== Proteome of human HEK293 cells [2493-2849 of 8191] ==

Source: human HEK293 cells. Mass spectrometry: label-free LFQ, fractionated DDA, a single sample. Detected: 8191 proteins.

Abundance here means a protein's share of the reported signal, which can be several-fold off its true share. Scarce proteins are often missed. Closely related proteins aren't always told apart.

rank	gene	description	share (ppm)
2493	TACC3	Transforming acidic coiled-coil-containing protein 3	51
2494	WBP2	WW domain binding protein 2	51
2495	QTRT1	Queuine tRNA-ribosyltransferase catalytic subunit 1	51
2496	MMAB	Corrinoid adenosyltransferase MMAB	51
2497	OSBPL8	Oxysterol-binding protein-related protein 8	51
2498	GMDS	GDP-mannose 4,6 dehydratase	51
2499	NPTN	Neuroplastin	51
2500	BUB1B	Mitotic checkpoint serine/threonine-protein kinase BUB1 beta	51
2501	CTH	Cystathionine gamma-lyase	51
2502	FASTKD2	FAST kinase domain-containing protein 2, mitochondrial	51
2503	NCAPD3	Condensin-2 complex subunit D3	51
2504	CIZ1	Cip1-interacting zinc finger protein	51
2505	TTN	Titin	51
2506	DPF2	Zinc finger protein ubi-d4	51
2507	ADD2	Beta-adducin	51
2508	NOP16	Nucleolar protein 16	51
2509	EHMT1	Histone-lysine N-methyltransferase EHMT1	51
2510	NDUFB3	NADH dehydrogenase [ubiquinone] 1 beta subcomplex subunit 3	51
2511	NUDT19	Acyl-coenzyme A diphosphatase NUDT19	51
2512	HEBP1	Heme-binding protein 1	51
2513	CCDC51	Mitochondrial potassium channel	51
2514	LAMTOR1	Ragulator complex protein LAMTOR1	51
2515	SYPL1	Synaptophysin like 1	50
2516	LPP	Lipoma-preferred partner	50
2517	SUMF2	Inactive C-alpha-formylglycine-generating enzyme 2	50
2518	WRNIP1	ATPase WRNIP1	50
2519	GPD1L	Glycerol-3-phosphate dehydrogenase 1-like protein	50
2520	NUSAP1	Nucleolar and spindle-associated protein 1	50
2521	EFL1	Elongation factor-like GTPase 1	50
2522	LNPK	Endoplasmic reticulum junction formation protein lunapark	50
2523	WDR26	WD repeat-containing protein 26	50
2524	MON2	Protein MON2 homolog	50
2525	SUN2	SUN domain-containing protein 2	50
2526	DPH5	Diphthine methyl ester synthase	50
2527	NUDCD3	NudC domain-containing protein 3	50
2528	MRPL23	Large ribosomal subunit protein uL23m	50
2529	CAMK1	Calcium/calmodulin-dependent protein kinase type 1	50
2530	PANK4	4'-phosphopantetheine phosphatase	50
2531	TRAF2	TNF receptor-associated factor 2	50
2532	MBD3	Methyl-CpG-binding domain protein 3	50
2533	SVIL	Supervillin	50
2534	SMPD4		49
2535	SHMT1	Serine hydroxymethyltransferase, cytosolic	49
2536	DLGAP5	Disks large-associated protein 5	49
2537	RMDN3	Regulator of microtubule dynamics protein 3	49
2538	ALKBH5	RNA demethylase ALKBH5	49
2539	EMC8	ER membrane protein complex subunit 8	49
2540	ARL6IP5	PRA1 family protein 3	49
2541	CAMK2D	Calcium/calmodulin-dependent protein kinase type II subunit delta	49
2542	COASY	Bifunctional coenzyme A synthase	49
2543	POLR1D	DNA-directed RNA polymerases I and III subunit RPAC2	49
2544	KIF20A	Kinesin-like protein KIF20A	49
2545	PPM1F	Protein phosphatase 1F	49
2546	NOL8	Nucleolar protein 8	49
2547	CMTR1	Cap-specific mRNA (nucleoside-2'-O-)-methyltransferase 1	49
2548	SDHC	Succinate dehydrogenase cytochrome b560 subunit, mitochondrial	49
2549	HMG20A	High mobility group protein 20A	49
2550	NCSTN	Nicastrin	49
2551	PDXP	Chronophin	49
2552	GLMN	Glomulin	49
2553	DDX49	Probable ATP-dependent RNA helicase DDX49	49
2554	ATP6V1H	V-type proton ATPase subunit H	49
2555	RABGAP1	Rab GTPase-activating protein 1	49
2556	GCFC2	Intron Large complex component GCFC2	49
2557	ACOT13	Acyl-coenzyme A thioesterase 13	49
2558	ACSL4	Long-chain-fatty-acid--CoA ligase 4	49
2559	XRN1	5'-3' exoribonuclease 1	49
2560	ATOX1	Copper transport protein ATOX1	48
2561	CLPTM1	Putative lipid scramblase CLPTM1	48
2562	MRPL16	Large ribosomal subunit protein uL16m	48
2563	TMED7	Transmembrane emp24 domain-containing protein 7	48
2564	LTV1	Protein LTV1 homolog	48
2565	IRF2BP1	Interferon regulatory factor 2-binding protein 1	48
2566	GLB1	Beta-galactosidase	48
2567	CCDC25	Coiled-coil domain-containing protein 25	48
2568	AAMDC	Mth938 domain-containing protein	48
2569	EXOSC5	Exosome complex component RRP46	48
2570	DPM3	Dolichol-phosphate mannosyltransferase subunit 3	48
2571	LZTFL1	Leucine zipper transcription factor-like protein 1	48
2572	ACYP1	Acylphosphatase-1	48
2573	DDT3	D-dopachrome tautomerase 3	48
2574	ARFGEF2	Brefeldin A-inhibited guanine nucleotide-exchange protein 2	48
2575	GLG1	Golgi apparatus protein 1	48
2576	MYH14	Myosin-14	48
2577	VIRMA	Protein virilizer homolog	48
2578	TUBB6	Tubulin beta-6 chain	48
2579	PIK3C2A	Phosphatidylinositol 4-phosphate 3-kinase C2 domain-containing subunit alpha	48
2580	CTSC	Dipeptidyl peptidase 1	48
2581	BACC1	BPTF-associated chromatin complex component 1	48
2582	DCTN4	Dynactin subunit 4	48
2583	CHD7	Chromodomain-helicase-DNA-binding protein 7	48
2584	COA7	Cytochrome c oxidase assembly factor 7	48
2585	MAP4K4	non-specific serine/threonine protein kinase	48
2586	CFAP298	Cilia- and flagella-associated protein 298	48
2587	LAMTOR5	Ragulator complex protein LAMTOR5	48
2588	URB2	Unhealthy ribosome biogenesis protein 2 homolog	48
2589	MRPL27	Large ribosomal subunit protein bL27m	48
2590	HPCAL1	Hippocalcin-like protein 1	48
2591	LGALS3	Galectin-3	48
2592	ATP6V0D1	V-type proton ATPase subunit d 1	48
2593	GADD45GIP1	Large ribosomal subunit protein mL64	47
2594	DCUN1D1	DCN1-like protein 1	47
2595	ANKRD28	Serine/threonine-protein phosphatase 6 regulatory ankyrin repeat subunit A	47
2596	GALNT2	Polypeptide N-acetylgalactosaminyltransferase 2	47
2597	OTULIN	Ubiquitin thioesterase otulin	47
2598	ORC3	Origin recognition complex subunit 3	47
2599	PKP3	Plakophilin-3	47
2600	PAXX	Protein PAXX	47
2601	LZIC	Protein LZIC	47
2602	SNX4	Sorting nexin-4	47
2603	MAP7	Ensconsin	47
2604	STK39	STE20/SPS1-related proline-alanine-rich protein kinase	47
2605	DHX37	Probable ATP-dependent RNA helicase DHX37	47
2606	UQCR10	Cytochrome b-c1 complex subunit 9	47
2607	CRNKL1	Crooked neck-like protein 1	47
2608	ARID2	AT-rich interactive domain-containing protein 2	47
2609	CNOT2	CCR4-NOT transcription complex subunit 2	47
2610	SMAD1	Mothers against decapentaplegic homolog 1	47
2611	SRPK2	SRSF protein kinase 2	47
2612	TJP2		47
2613	MRPL3	Large ribosomal subunit protein uL3m	47
2614	EXOSC2	Exosome complex component RRP4	47
2615	HTRA2	Serine protease HTRA2, mitochondrial	47
2616	MAP4K5	Mitogen-activated protein kinase kinase kinase kinase 5	47
2617	PALD1	Paladin	47
2618	TTK	Dual specificity protein kinase TTK	47
2619	RHOG	Rho-related GTP-binding protein RhoG	47
2620	TAF6L	TAF6-like RNA polymerase II p300/CBP-associated factor-associated factor 65 kDa subunit 6L	47
2621	NDUFA7	NADH dehydrogenase [ubiquinone] 1 alpha subcomplex subunit 7	47
2622	MRRF	Ribosome-recycling factor, mitochondrial	46
2623	GSK3B	Glycogen synthase kinase-3 beta	46
2624	USP11	Ubiquitin carboxyl-terminal hydrolase 11	46
2625	PDLIM3	PDZ and LIM domain protein 3	46
2626	ARFIP1	Arfaptin-1	46
2627	KNTC1	Kinetochore-associated protein 1	46
2628	UBL4A	Ubiquitin-like protein 4A	46
2629	SLC6A15	Sodium-dependent neutral amino acid transporter B(0)AT2	46
2630	ABCB7	Iron-sulfur clusters transporter ABCB7, mitochondrial	46
2631	REPS1	RalBP1-associated Eps domain-containing protein 1	46
2632	TCAF1	TRPM8 channel-associated factor 1	46
2633	PHAX	Phosphorylated adapter RNA export protein	46
2634	TM9SF4	Transmembrane 9 superfamily member 4	46
2635	PSMG1	Proteasome assembly chaperone 1	46
2636	DBR1	Lariat debranching enzyme	46
2637	NF1	Neurofibromin	46
2638	CKS1B	Cyclin-dependent kinases regulatory subunit 1	46
2639	COX6A1	Cytochrome c oxidase subunit 6A1, mitochondrial	46
2640	RABEP1	Rab GTPase-binding effector protein 1	46
2641	ABHD14B	Putative protein-lysine deacylase ABHD14B	46
2642	SRP19	Signal recognition particle 19 kDa protein	46
2643	SRSF4	Serine/arginine-rich splicing factor 4	46
2644	STAT3	Signal transducer and activator of transcription 3	46
2645	BROX	BRO1 domain-containing protein BROX	46
2646	ATP6V1G1	V-type proton ATPase subunit G 1	46
2647	MGME1	Mitochondrial genome maintenance exonuclease 1	46
2648	UFD1	Ubiquitin recognition factor in ER-associated degradation protein 1	45
2649	DMAP1	DNA methyltransferase 1-associated protein 1	45
2650	SMAP	Small acidic protein	45
2651	SETD7	Histone-lysine N-methyltransferase SETD7	45
2652	ELOA	Elongin-A	45
2653	DIP2B	Disco-interacting protein 2 homolog B	45
2654	INCENP	Inner centromere protein	45
2655	B7Z6D1	DNA-directed RNA polymerase II subunit RPB3	45
2656	ROCK1	Rho-associated protein kinase 1	45
2657	PAXBP1	PAX3- and PAX7-binding protein 1	45
2658	Q86U75		45
2659	PTP4A2	Protein tyrosine phosphatase type IVA 2	45
2660	UQCC2	Ubiquinol-cytochrome c reductase complex assembly factor 2	45
2661	MRPL43	Large ribosomal subunit protein mL43	45
2662	PDIA5	Protein disulfide-isomerase A5	45
2663	IRS2	Insulin receptor substrate 2	45
2664	PEG3	Paternally-expressed gene 3 protein	45
2665	TMA16	Translation machinery-associated protein 16	45
2666	VPS4A	Vacuolar protein sorting-associated protein 4A	45
2667	HACL1	2-hydroxyacyl-CoA lyase 1	45
2668	CKS2	Cyclin-dependent kinases regulatory subunit 2	45
2669	LARP4	La-related protein 4	45
2670	WDR74	WD repeat-containing protein 74	45
2671	ORC4	Origin recognition complex subunit 4	44
2672	NIT1	Deaminated glutathione amidase	44
2673	EIF2D	Eukaryotic translation initiation factor 2D	44
2674	NT5C3	5-nucleotidase	44
2675	HOOK3	Protein Hook homolog 3	44
2676	TRUB1	Pseudouridylate synthase TRUB1	44
2677	PPAN	Suppressor of SWI4 1 homolog	44
2678	HIRIP3	HIRA-interacting protein 3	44
2679	VPS25	Vacuolar protein-sorting-associated protein 25	44
2680	USP19	Ubiquitin carboxyl-terminal hydrolase	44
2681	PAFAH1B2	Platelet-activating factor acetylhydrolase IB subunit alpha2	44
2682	POGLUT3	Protein O-glucosyltransferase 3	44
2683	POLR2G	DNA-directed RNA polymerase II subunit RPB7	44
2684	MED1	Mediator of RNA polymerase II transcription subunit 1	44
2685	HGH1	Protein HGH1 homolog	44
2686	XPO4	Exportin-4	44
2687	ADRM1	Proteasomal ubiquitin receptor ADRM1	44
2688	GSTM2	Glutathione S-transferase Mu 2	44
2689	ANLN	Anillin	44
2690	CSNK1E	Casein kinase I isoform epsilon	44
2691	TNPO2	Transportin-2	44
2692	HAX1	HCLS1-associated protein X-1	44
2693	OXA1L	Mitochondrial inner membrane protein OXA1L	44
2694	CNOT9	CCR4-NOT transcription complex subunit 9	44
2695	LEMD2	LEM domain-containing protein 2	44
2696	TIMM8A	Mitochondrial import inner membrane translocase subunit Tim8 A	44
2697	METTL13	eEF1A lysine and N-terminal methyltransferase	44
2698	MRPS10	Small ribosomal subunit protein uS10m	44
2699	SDE2	Splicing regulator SDE2	44
2700	CDC16	Cell division cycle protein 16 homolog	44
2701	SAAL1	Protein SAAL1	44
2702	AASS	Alpha-aminoadipic semialdehyde synthase, mitochondrial	44
2703	RBX1	E3 ubiquitin-protein ligase RBX1	44
2704	TRIO	Triple functional domain protein	44
2705	TTF2	Transcription termination factor 2	44
2706	TOE1	Target of EGR1 protein 1	44
2707	NOL7	U3 small nucleolar RNA-associated protein NOL7	44
2708	LXN	Latexin	44
2709	IL17RA	Interleukin-17 receptor A	44
2710	TRNT1	CCA tRNA nucleotidyltransferase 1, mitochondrial	44
2711	STAMBP	STAM-binding protein	44
2712	CARS2	Probable cysteine--tRNA ligase, mitochondrial	44
2713	TBC1D9B	TBC1 domain family member 9B	44
2714	EXOC3	Exocyst complex component 3	44
2715	SETD3	Actin-histidine N-methyltransferase	43
2716	MCRIP1	Mapk-regulated corepressor-interacting protein 1	43
2717	TOPBP1	DNA topoisomerase 2-binding protein 1	43
2718	SHPK	Sedoheptulokinase	43
2719	RPAP1	RNA polymerase II-associated protein 1	43
2720	NUDT1	Oxidized purine nucleoside triphosphate hydrolase	43
2721	ACY1	Aminoacylase-1	43
2722	SFSWAP	Splicing factor, suppressor of white-apricot homolog	43
2723	NOP53	Ribosome biogenesis protein NOP53	43
2724	MRPS14	Small ribosomal subunit protein uS14m	43
2725	NCK1	SH2/SH3 adapter protein NCK1	43
2726	IQGAP3	Ras GTPase-activating-like protein IQGAP3	43
2727	GPSM1	G-protein-signaling modulator 1	43
2728	ZNF768	Zinc finger protein 768	43
2729	ACAA1	3-ketoacyl-CoA thiolase, peroxisomal	43
2730	MAPRE2	Microtubule-associated protein RP/EB family member 2	43
2731	SRGAP2	SLIT-ROBO Rho GTPase-activating protein 2	43
2732	SENP3	Sentrin-specific protease 3	43
2733	LYPLAL1	Lysophospholipase-like protein 1	43
2734	EXOSC1	Exosome complex component CSL4	43
2735	PIGS	GPI-anchor transamidase component PIGS	43
2736	PTBP3	Polypyrimidine tract-binding protein 3	43
2737	LAMP2	Lysosome-associated membrane glycoprotein 2	43
2738	MRPS17	Small ribosomal subunit protein uS17m	43
2739	RMDN1	Regulator of microtubule dynamics protein 1	43
2740	ASAH1	ceramidase	43
2741	SCAMP2	Secretory carrier-associated membrane protein 2	43
2742	ORC2	Origin recognition complex subunit 2	43
2743	ALCAM	CD166 antigen	43
2744	DNAJC10	DnaJ homolog subfamily C member 10	43
2745	MAP7D3	MAP7 domain-containing protein 3	43
2746	ZC3HC1	Zinc finger C3HC-type protein 1	43
2747	NOP9	Nucleolar protein 9	43
2748	CHTF18	Chromosome transmission fidelity protein 18 homolog	43
2749	PARVA	Alpha-parvin	43
2750	NFKB1	Nuclear factor NF-kappa-B p105 subunit	42
2751	FNDC3A	Fibronectin type-III domain-containing protein 3A	42
2752	PUM2	Pumilio homolog 2	42
2753	VWA8	von Willebrand factor A domain-containing protein 8	42
2754	PPP6C	Serine/threonine-protein phosphatase 6 catalytic subunit	42
2755	HERC4	Probable E3 ubiquitin-protein ligase HERC4	42
2756	KDM5C	Lysine-specific demethylase 5C	42
2757	LIMD1	LIM domain-containing protein 1	42
2758	EMC2	ER membrane protein complex subunit 2	42
2759	HPF1	Histone PARylation factor 1	42
2760	PIH1D1	PIH1 domain-containing protein 1	42
2761	APP	Amyloid-beta precursor protein	42
2762	C3UMV2	EWSR1/NFATC2 fusion protein	42
2763	MYO5A	Unconventional myosin-Va	42
2764	TRIP11	Thyroid receptor-interacting protein 11	42
2765	MEMO1	Protein MEMO1	42
2766	PRKAG1	5'-AMP-activated protein kinase subunit gamma-1	42
2767	ARHGAP5	Rho GTPase-activating protein 5	42
2768	CCNA2	Cyclin-A2	42
2769	MIA2	Melanoma inhibitory activity protein 2	42
2770	CTDSPL2	CTD small phosphatase-like protein 2	42
2771	MRPL40	Large ribosomal subunit protein mL40	42
2772	FAM169A	Soluble lamin-associated protein of 75 kDa	42
2773	RPS29	Small ribosomal subunit protein uS14	42
2774	PYCR3	Pyrroline-5-carboxylate reductase 3	42
2775	ERGIC3	Endoplasmic reticulum-Golgi intermediate compartment protein 3	42
2776	KIF21A	Kinesin-like protein KIF21A	42
2777	UBA5	Ubiquitin-like modifier-activating enzyme 5	42
2778	GLDC	Glycine dehydrogenase (decarboxylating), mitochondrial	42
2779	FAM114A2	Protein FAM114A2	42
2780	TIMM9	Mitochondrial import inner membrane translocase subunit Tim9	42
2781	ABCB10	ATP-binding cassette sub-family B member 10, mitochondrial	42
2782	MAGEB2	Melanoma-associated antigen B2	42
2783	PSMG2	Proteasome assembly chaperone 2	42
2784	PREB	Guanine nucleotide-exchange factor SEC12	42
2785	POLR1F	DNA-directed RNA polymerase I subunit RPA43	42
2786	SYNJ2BP	Synaptojanin-2-binding protein	42
2787	RICTOR	Rapamycin-insensitive companion of mTOR	42
2788	CWC22	Pre-mRNA-splicing factor CWC22 homolog	42
2789	SRA1	Steroid receptor RNA activator 1	41
2790	ATF7IP	Activating transcription factor 7-interacting protein 1	41
2791	PELO	Protein pelota homolog	41
2792	THUMPD3	tRNA (guanine(6)-N(2))-methyltransferase THUMP3	41
2793	NFXL1	NF-X1-type zinc finger protein NFXL1	41
2794	DIS3L2	DIS3-like exonuclease 2	41
2795	BLM	RecQ-like DNA helicase BLM	41
2796	GFUS	GDP-L-fucose synthase	41
2797	VPS33A	Vacuolar protein sorting-associated protein 33A	41
2798	TM9SF1	Transmembrane 9 superfamily member 1	41
2799	RWDD1	RWD domain-containing protein 1	41
2800	GIT1	ARF GTPase-activating protein GIT1	41
2801	SMYD5	Protein-lysine N-trimethyltransferase SMYD5	41
2802	STAM	Signal transducing adapter molecule 1	41
2803	STK24	Serine/threonine-protein kinase 24	41
2804	EML2	Echinoderm microtubule-associated protein-like 2	41
2805	EXOC1	Exocyst complex component 1	41
2806	ARL1	ADP-ribosylation factor-like protein 1	41
2807	TMEM263	Transmembrane protein 263	41
2808	NOP10	H/ACA ribonucleoprotein complex subunit 3	41
2809	AGO2	Protein argonaute-2	41
2810	CCDC12	Coiled-coil domain-containing protein 12	41
2811	GPX4	Phospholipid hydroperoxide glutathione peroxidase GPX4	41
2812	TMTC3	Protein O-mannosyl-transferase TMTC3	41
2813	VCPIP1	Deubiquitinating protein VCPIP1	41
2814	SLC25A12	Electrogenic aspartate/glutamate antiporter SLC25A12, mitochondrial	41
2815	P4HA2	Prolyl 4-hydroxylase subunit alpha-2	41
2816	EXOC2	Exocyst complex component 2	41
2817	NCBP2	Nuclear cap-binding protein subunit 2	41
2818	TMEM205	Transmembrane protein 205	41
2819	SMAD4	Mothers against decapentaplegic homolog 4	41
2820	TRMT2A	tRNA (uracil-5-)-methyltransferase homolog A	41
2821	SLX9	Ribosome biogenesis protein SLX9 homolog	41
2822	EED	Polycomb protein EED	41
2823	CMAS	N-acylneuraminate cytidylyltransferase	41
2824	WDR4	tRNA (guanine-N(7)-)-methyltransferase non-catalytic subunit WDR4	40
2825	NT5C2	Cytosolic purine 5'-nucleotidase	40
2826	WASHC5	WASH complex subunit 5	40
2827	SMN1	Survival motor neuron protein	40
2828	CTDP1	RNA polymerase II subunit A C-terminal domain phosphatase	40
2829	MAN2C1	Alpha-mannosidase 2C1	40
2830	NUDT9	ADP-ribose pyrophosphatase, mitochondrial	40
2831	NDC80	Kinetochore protein NDC80 homolog	40
2832	TSC1	Hamartin	40
2833	NDUFC2/NDUFC2-KCTD14	NADH dehydrogenase [ubiquinone] 1 subunit C2	40
2834	OCRL	Inositol polyphosphate 5-phosphatase OCRL	40
2835	ABRAXAS2	BRISC complex subunit Abraxas 2	40
2836	ENOPH1	Enolase-phosphatase E1	40
2837	CDK5	Cyclin-dependent kinase 5	40
2838	IDI1	Isopentenyl-diphosphate Delta-isomerase 1	40
2839	DVL2	Segment polarity protein dishevelled homolog DVL-2	40
2840	ZC3HAV1L	Zinc finger CCCH-type antiviral protein 1-like	40
2841	MORC3	MORC family CW-type zinc finger protein 3	40
2842	HAGH	Hydroxyacylglutathione hydrolase, mitochondrial	40
2843	EP400	E1A-binding protein p400	40
2844	CCNK	Cyclin-K	40
2845	NSUN5	28S rRNA (cytosine-C(5))-methyltransferase	40
2846	RSU1	Ras suppressor protein 1	40
2847	MRPL1	Large ribosomal subunit protein uL1m	40
2848	MTR	Methionine synthase	40
2849	CDC123	Translation initiation factor eIF2 assembly protein	40